# Sfxn3 – Sidoreflexin in Cricetulus griseus

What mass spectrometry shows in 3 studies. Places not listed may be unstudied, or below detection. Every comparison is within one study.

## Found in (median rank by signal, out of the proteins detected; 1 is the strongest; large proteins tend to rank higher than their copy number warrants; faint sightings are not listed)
  CHO-K1 cells [no. 930 of 4400 (3 studies, 120 to 1700)]
  CHO-K1GS cells [no. 2600 of 4700 (1 study)]

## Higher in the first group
  stationary phase (168 h) vs exponential growth phase (96 h), in non-antibody-producing CHO-K1GS cells grown in shake-flask culture: 1.5x (n=4)